Title: Acetyl-coenzyme A transporter 1 (SLC33A1), Homo sapiens (entries 1 to 251 of 503)

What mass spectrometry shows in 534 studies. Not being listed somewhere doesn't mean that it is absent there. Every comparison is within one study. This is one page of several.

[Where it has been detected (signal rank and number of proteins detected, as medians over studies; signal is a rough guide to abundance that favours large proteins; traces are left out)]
- 3D bone model; rank 190 of 3300 (1 study)
- HepaRG cells; rank 210 of 2400 (1 study)
- myotubes; rank 340 of 4800 (1 study)
- peripheral blood leukemia cells; rank 380 of 5600 (3 studies, 360 to 490)
- peripheral blood AML blasts; rank 420 of 5500 (1 study)
- IMR-32 cells; rank 350 of 3200 (1 study)
- SK-HEP-1 cells; rank 590 of 3600 (1 study)
- CuFi-5 cells; rank 820 of 3700 (1 study)
- dermal microvascular endothelial cells; rank 1200 of 6500 (1 study)
- LS1034 cells; rank 1400 of 7900 (1 study)
- coronary artery smooth muscle cells; rank 1000 of 3600 (2 studies, 210 to 1900)
- iPSC-derived endothelial cells; rank 1600 of 6700 (1 study)
- Hs 578T cells; rank 1500 of 5800 (1 study)
- bile duct; rank 1400 of 4600 (1 study)
- Calu-3 cells (Homo sapiens with Severe acute respiratory syndrome coronavirus 2); rank 1700 of 7400 (4 studies, 1000 to 2200)
- liver spheroids; rank 1600 of 5900 (1 study)
- exocrine pancreas; rank 1600 of 5800 (2 studies, 1400 to 1800)
- RPE-1 cells; rank 1500 of 4600 (1 study)
- monocytes (Homo sapiens with Zika virus); rank 1200 of 2800 (1 study)
- hepatic stellate cells; rank 1800 of 6400 (1 study)
- Calu-3 cells; rank 1900 of 7400 (2 studies, 1600 to 2200)
- pancreas; rank 1500 of 4500 (5 studies, 1300 to 3800)
- HBLAK cells; rank 1100 of 2400 (1 study)
- AML blasts; rank 1800 of 5800 (2 studies, 1700 to 1900)
- hepatocytes; rank 1500 of 3300 (5 studies, 650 to 3100)
- SW1463 cells; rank 2400 of 8600 (1 study)
- cerebral organoids; rank 2100 of 6800 (3 studies, 2000 to 5000)
- blood outgrowth endothelial cells; rank 2300 of 8300 (1 study)
- melanoma; rank 2300 of 7400 (2 studies, 630 to 3900)
- enteroids; rank 2100 of 6300 (1 study)
- N/TERT-1 keratinocytes; rank 2200 of 6900 (1 study)
- SK-N-BE(2) cells (Homo sapiens with Human alphaherpesvirus 3); rank 2000 of 5600 (1 study)
- A549-ACE2 cells (Homo sapiens with Severe acute respiratory syndrome-related coronavirus); rank 2100 of 5700 (1 study)
- exocrine pancreas parenchyma; rank 2100 of 5900 (1 study)
- pancreatic islets; rank 2100 of 5800 (2 studies, 1700 to 2500)
- NCI-H2030 cells; rank 2100 of 5600 (2 studies, 510 to 3600)
- Flp-In T-REx 293 cells; rank 2500 of 8300 (1 study)
- SK-MEL-28 cells; rank 2900 of 11000 (1 study)
- MNT-1 cells; rank 2100 of 5800 (2 studies, 1700 to 2500)
- TT cells; rank 2500 of 8100 (1 study)
- valve interstitial cells; rank 2400 of 7600 (1 study)
- NUGC-4 cells; rank 1300 of 2300 (1 study)
- AsPC-1 cells; rank 2300 of 6700 (1 study)
- liver sinusoidal endothelial cells; rank 2400 of 6800 (1 study)
- CD4+ CAR-T cells; rank 2100 of 5100 (1 study)
- liver endothelial cells; rank 2700 of 8400 (1 study)
- diffuse intrinsic pontine glioma cells; rank 1800 of 3800 (1 study)
- SU.86.86 cells; rank 2600 of 7900 (1 study)
- KYSE-270 cells; rank 2700 of 8300 (1 study)
- intestinal epithelial cell monolayers; rank 2200 of 5500 (1 study)
- placenta barrier model; rank 2500 of 7000 (1 study)
- proximal tubular epithelial cells; rank 2400 of 6400 (1 study)
- NCI-H929 cells; rank 2800 of 8500 (1 study)
- cholangiocytes; rank 2700 of 7500 (1 study)
- sperm; rank 2200 of 5000 (3 studies, 1400 to 3000)
- HT-1080 cells; rank 2800 of 8200 (3 studies, 1400 to 3200)
- blood platelets; rank 2000 of 4100 (1 study)
- A549-hACE2 cells (Homo sapiens with Severe acute respiratory syndrome coronavirus 2); rank 2600 of 6700 (1 study)
- A549-hACE2 cells; rank 2600 of 6700 (1 study)
- cardiac endothelial cells; rank 2900 of 8400 (1 study)
- astrocytes; rank 2400 of 5600 (1 study)
- colorectal tumor; rank 2600 of 7000 (2 studies, 930 to 4400)
- dermal fibroblasts; rank 2400 of 5700 (6 studies, 160 to 4100)
- granulosa cells; rank 2200 of 4600 (3 studies, 1300 to 2500)
- skeletal muscle myotubes; rank 1800 of 3300 (1 study)
- sputum; rank 1600 of 2600 (1 study)
- HFE145 cells; rank 1600 of 2400 (1 study)
- BT-20 cells; rank 2900 of 8100 (1 study)
- PC-3 cells; rank 2600 of 6400 (9 studies, middle half 1500 to 2900)
- MKN45 cells; rank 1600 of 2400 (1 study)
- Huh7 cells (Homo sapiens with MERS coronavirus); rank 2700 of 6900 (1 study)
- bladder cancer cell lines; rank 2300 of 4900 (1 study)
- hepatocyte spheroids; rank 1900 of 3200 (3 studies, 550 to 2100)
- MRC-5 cells (Homo sapiens with Simian adenovirus Y25 with Severe acute respiratory syndrome coronavirus 2); rank 2500 of 5900 (1 study)
- bone marrow mesenchymal stromal cells; rank 2300 of 4800 (2 studies, 1900 to 2700)
- A549 cells (Homo sapiens with Simian adenovirus Y25 with Severe acute respiratory syndrome coronavirus 2); rank 2600 of 6400 (1 study)
- endothelial colony forming cells; rank 3000 of 8300 (1 study)
- anterior lens capsule; rank 2500 of 5500 (1 study)
- differentiated neurons; rank 1900 of 3200 (1 study)
- ARPE-19 cells; rank 3000 of 8300 (1 study)
- bronchial epithelial cells (Homo sapiens with Severe acute respiratory syndrome-related coronavirus); rank 2500 of 5400 (1 study)
- bronchial epithelial cells; rank 2500 of 5500 (1 study)
- SNU-C5 cells (Homo sapiens with Escherichia coli); rank 3200 of 9100 (1 study)
- gingival fibroblasts (Homo sapiens with Human alphaherpesvirus 1); rank 2400 of 5200 (1 study)
- Huh7 cells (Homo sapiens with SARS coronavirus); rank 2700 of 6500 (1 study)
- foreskin fibroblasts; rank 2900 of 7200 (1 study)
- kidney endothelial cells; rank 3100 of 8500 (1 study)
- NCI-H660 cells; rank 3300 of 9500 (1 study)
- CD4+ T cells; rank 3000 of 7700 (2 studies, 2400 to 3700)
- NB1 cells; rank 3100 of 8300 (2 studies, 2200 to 4100)
- ERα-CALUX cells; rank 2400 of 4700 (1 study)
- intestinal organoid monolayers (Homo sapiens with microbial community); rank 2700 of 6300 (1 study)
- Huh7 cells (Homo sapiens with Severe acute respiratory syndrome coronavirus 2); rank 3000 of 7600 (1 study)
- SK-MEL-2 cells; rank 2800 of 6600 (1 study)
- lung endothelial cells; rank 3200 of 8500 (1 study)
- HepG2 cells; rank 3000 of 7200 (15 studies, middle half 2700 to 3600)
- LS180 cells; rank 3600 of 11000 (1 study)
- LNCaP cells; rank 2700 of 6100 (6 studies, 1300 to 4400)
- microglia; rank 3000 of 7200 (1 study)
- COR-L24 cells; rank 3200 of 8500 (1 study)
- GP2d cells; rank 2900 of 6700 (1 study)
- neuroepithelial stem cells; rank 2000 of 3200 (1 study)
- aortic endothelial cells; rank 3300 of 8600 (1 study)
- LPS141 cells; rank 2900 of 6600 (1 study)
- Caco-2 cells (Homo sapiens with Severe acute respiratory syndrome coronavirus 2); rank 3000 of 7400 (1 study)
- cardiac fibroblasts; rank 2200 of 3900 (1 study)
- BE(2)-C cells; rank 3100 of 7400 (1 study)
- differentiated neural progenitor cells; rank 2800 of 5900 (1 study)
- cortical organoids; rank 2100 of 3400 (1 study)
- naive pluripotent stem cells; rank 2300 of 4300 (1 study)
- IMR-90 cells; rank 3100 of 7500 (1 study)
- cultured cancer cells; rank 3300 of 8300 (1 study)
- MRC-5 cells; rank 2800 of 5900 (1 study)
- SNU-C5 cells; rank 3200 of 8000 (1 study)
- mesangial cells; rank 3000 of 6800 (1 study)
- A549-ACE2 cells (Homo sapiens with Severe acute respiratory syndrome coronavirus 2); rank 2700 of 5700 (3 studies, 2100 to 2800)
- cancer-associated fibroblasts; rank 2900 of 6400 (1 study)
- bronchial epithelial cells (Homo sapiens with Severe acute respiratory syndrome coronavirus 2); rank 2700 of 5400 (1 study)
- skin fibroblasts; rank 2600 of 5000 (4 studies, 2200 to 4700)
- H441 cells; rank 3200 of 7700 (2 studies, 2900 to 3600)
- monocyte-derived macrophages; rank 2800 of 5800 (5 studies, 2200 to 4000)
- CD8+ T cell clones; rank 2000 of 2800 (1 study)
- bone marrow mesenchymal stem cells; rank 3100 of 7100 (1 study)
- soleus muscle; rank 2800 of 5800 (1 study)
- JJN-3 cells; rank 3400 of 8400 (1 study)
- A549-ACE2 cells; rank 2800 of 5700 (3 studies, 2700 to 3000)
- THP-1 macrophages (Homo sapiens with Vaccinia virus); rank 3200 of 7200 (1 study)
- astrocytes (Homo sapiens with Severe acute respiratory syndrome coronavirus 2); rank 2800 of 5600 (1 study)
- brain endothelial cells; rank 3400 of 8500 (1 study)
- HFF-1 cells (Homo sapiens with Monkeypox virus); rank 2100 of 3000 (1 study)
- HFF cells infected with parasites (Toxoplasma gondii with Homo sapiens); rank 2400 of 4000 (1 study)
- SaOS-2 cells; rank 3100 of 7000 (1 study)
- HL-60 cells; rank 2800 of 5700 (1 study)
- HFF-1 cells (Homo sapiens with Human betaherpesvirus 5); rank 2700 of 5100 (1 study)
- retinal pigment epithelium; rank 3200 of 7100 (1 study)
- CD34+ bone marrow cells; rank 2400 of 4100 (1 study)
- KM12L4a cells; rank 2800 of 5600 (1 study)
- GAMG cells; rank 3200 of 7000 (2 studies, 2000 to 4400)
- KGN cells; rank 2300 of 3500 (1 study)
- astrocytes (Homo sapiens with Human immunodeficiency virus 1 with Severe acute respiratory syndrome coronavirus 2); rank 2900 of 5600 (1 study)
- HFF-1 cells; rank 2800 of 5400 (3 studies, 2100 to 3900)
- MCF7 cells; rank 3300 of 7200 (11 studies, middle half 2700 to 4000)
- iPSC-derived cardioids; rank 2600 of 4600 (1 study)
- 1BR3-hTERT cells; rank 3300 of 7400 (1 study)
- keratinocytes; rank 2300 of 3300 (1 study)
- Huh7 cells; rank 3400 of 7400 (9 studies, middle half 2800 to 3800)
- SK-N-BE(2) cells; rank 3200 of 6600 (2 studies, 1900 to 4500)
- liver; rank 2800 of 4900 (13 studies, middle half 2300 to 3000)
- HPAF-II cells; rank 2800 of 4900 (1 study)
- primary hepatocytes; rank 2900 of 5400 (2 studies, 2500 to 3300)
- craniopharyngioma; rank 2400 of 3600 (1 study)
- Hep3B2.1-7 cells; rank 3300 of 6600 (1 study)
- bone marrow plasma cells; rank 2800 of 4900 (2 studies, 2300 to 3300)
- A673 cells; rank 3200 of 6300 (1 study)
- mesenchymal stem cells; rank 2700 of 4500 (2 studies, 1000 to 4400)
- pericytes; rank 3300 of 6500 (1 study)
- dermal lymphatic endothelial cells; rank 2800 of 4600 (1 study)
- THP-1 macrophages; rank 2800 of 4900 (5 studies, 1700 to 3300)
- LGG275 astrocytoma cells; rank 3000 of 5300 (1 study)
- pancreatic cancer cells; rank 2600 of 4000 (1 study)
- NCI-H1568 cells; rank 3400 of 7200 (1 study)
- UT-7 cells; rank 3100 of 5900 (1 study)
- HepAD38 cells; rank 2700 of 4400 (1 study)
- HEL cells; rank 3000 of 5500 (1 study)
- MEL202 R625G-DEG cells; rank 3600 of 7900 (1 study)
- SiHa cells (Homo sapiens with Human papillomavirus type 16); rank 2600 of 3900 (1 study)
- HEK293T cells; rank 3500 of 7100 (16 studies, middle half 3200 to 4000)
- 293T cells; rank 3600 of 7600 (1 study)
- fibroblasts (Homo sapiens with Human betaherpesvirus 5); rank 3400 of 6900 (1 study)
- HFFF-TERT fibroblasts (Homo sapiens with human cytomegalovirus); rank 3500 of 7300 (1 study)
- Caco-2 cells; rank 3500 of 7100 (2 studies, 3000 to 3900)
- LM2 cells; rank 3500 of 7400 (1 study)
- MDA-MB-468 cells; rank 3900 of 8800 (2 studies, 3400 to 4300)
- HaCaT cells; rank 3900 of 9000 (2 studies, 3100 to 4700)
- 293T cells (Homo sapiens with Severe acute respiratory syndrome coronavirus 2); rank 3600 of 7600 (1 study)
- prostate cancer cells; rank 3800 of 8400 (2 studies, 3000 to 4600)
- SIG-M5 cells; rank 3200 of 5800 (1 study)
- PSN1 cells; rank 3900 of 8900 (1 study)
- pancreatic duct-like organoids; rank 2700 of 4200 (1 study)
- lung tumor; rank 3400 of 6800 (2 studies, 3400 to 3500)
- 22Rv1 cells; rank 3200 of 6000 (4 studies, 2800 to 3400)
- WM239A cells; rank 3500 of 7200 (1 study)
- MM.1S cells; rank 3300 of 6400 (4 studies, 2400 to 3900)
- A431 cells; rank 3700 of 7900 (1 study)
- A549 cells (Homo sapiens with Influenza A virus); rank 3900 of 8800 (2 studies, 3300 to 4600)
- glioblastoma cells; rank 3600 of 7200 (3 studies, 2900 to 4700)
- lung microvascular endothelial cells; rank 2800 of 4600 (1 study)
- AGS cells; rank 3000 of 5300 (3 studies, 2700 to 4500)
- cultured adipocytes; rank 3300 of 6000 (1 study)
- jejunal enterocytes; rank 3300 of 6200 (1 study)
- A375R cells; rank 3200 of 5600 (1 study)
- U2OS cells; rank 3400 of 6600 (8 studies, middle half 1600 to 4000)
- CD8+ CAR-T cells; rank 3400 of 6400 (1 study)
- head and neck squamous cell carcinoma tumor; rank 4100 of 9200 (1 study)
- SET-2 cells; rank 3300 of 5900 (1 study)
- osteoblasts; rank 3600 of 7100 (1 study)
- HEK293A cells; rank 2800 of 4400 (1 study)
- A549 cells; rank 3500 of 6700 (18 studies, middle half 2800 to 4100)
- HCT-15 cells; rank 3200 of 5400 (1 study)
- T-REx-293 cells; rank 3600 of 7100 (2 studies, 3500 to 3700)
- HUVEC; rank 3500 of 6500 (5 studies, 1700 to 4200)
- ovarian tumor; rank 3700 of 7300 (3 studies, 3600 to 4700)
- A549 cells (Homo sapiens with Human adenovirus C serotype 5); rank 3200 of 5600 (1 study)
- right atrial appendage; rank 2700 of 3900 (1 study)
- pericytes (Homo sapiens with Human immunodeficiency virus 1 with Severe acute respiratory syndrome coronavirus 2); rank 3500 of 6500 (1 study)
- SUM159PT cells; rank 3700 of 7200 (1 study)
- testis; rank 3300 of 5700 (1 study)
- OVCAR-3 cells; rank 4100 of 8700 (2 studies, 3700 to 4500)
- PL-21 cells; rank 3300 of 5700 (1 study)
- A375 cells; rank 3900 of 8000 (5 studies, 2900 to 4700)
- MCF7 and T47D cells; rank 3800 of 7400 (1 study)
- SKOV3-IP1 cells; rank 3500 of 6300 (1 study)
- LX-2 cells; rank 3800 of 7300 (2 studies, 3700 to 3900)
- liver metastasis; rank 3700 of 7000 (1 study)
- pericytes (Homo sapiens with Severe acute respiratory syndrome coronavirus 2); rank 3600 of 6500 (1 study)
- limbal epithelial stem cells; rank 2800 of 4100 (1 study)
- synovial fibroblasts; rank 3400 of 6000 (1 study)
- cancer cell lines; rank 3700 of 6900 (2 studies, 3500 to 3900)
- colon mucosa; rank 3100 of 4900 (1 study)
- AMO-1 cells; rank 3200 of 5300 (1 study)
- neural stem cells; rank 4100 of 8400 (2 studies, 4000 to 4200)
- MOLM-13 cells; rank 3900 of 7600 (2 studies, 3600 to 4200)
- MCF10A cells; rank 3800 of 7300 (4 studies, 2800 to 4500)
- fibroblasts; rank 3800 of 7000 (4 studies, 3100 to 4400)
- HEK293 Flp-In cells; rank 4200 of 8400 (1 study)
- OVSAHO cells; rank 3200 of 5000 (1 study)
- jejunal enteroids; rank 3700 of 6700 (1 study)
- HT-29 cells; rank 4100 of 8300 (4 studies, 1700 to 5200)
- ovarian clear cell carcinoma cells; rank 3600 of 6100 (1 study)
- OCI-AML3 cells; rank 3500 of 6000 (1 study)
- patient-derived tumoroids; rank 3700 of 6600 (1 study)
- AC16 cells; rank 3700 of 6500 (2 studies)
- MIA PaCa-2 cells; rank 3800 of 6900 (4 studies, 2500 to 4700)
- iPSC-derived microglia; rank 3800 of 6700 (2 studies, 3600 to 4000)
- Jurkat cells; rank 4200 of 8000 (4 studies, 3300 to 4700)
- osteosarcoma cells; rank 3900 of 7100 (1 study)
- Panc 10.05 cells; rank 3400 of 5500 (1 study)
- KMS-34 cells; rank 3200 of 4700 (1 study)
- Merkel cell carcinoma xenograft tumor (Homo sapiens with Mus musculus); rank 4900 of 11000 (1 study)
- SNU-387 cells; rank 3700 of 6300 (2 studies, 2600 to 4900)
- MEG-01 cells; rank 4000 of 7300 (2 studies, 4000 to 4100)
- U-937 cells; rank 3800 of 6500 (2 studies, 3800 to 3900)
- leukemic stem/progenitor cells; rank 4200 of 7800 (1 study)
- CaOV3 cells; rank 3400 of 5000 (1 study)
- SNU-423 cells; rank 3900 of 6600 (1 study)
- Ishikawa cells; rank 3500 of 5400 (2 studies, 2700 to 4300)
- glioma stem cells; rank 4400 of 8500 (2 studies, 3700 to 5000)
- DLD-1 cells; rank 4500 of 8900 (3 studies, 740 to 5300)
- AML cells; rank 3600 of 5800 (2 studies, 3600 to 3700)
- embryonic stem cells; rank 4300 of 8100 (4 studies, 3300 to 5100)
- DU145 cells; rank 3800 of 6200 (2 studies, 3600 to 3900)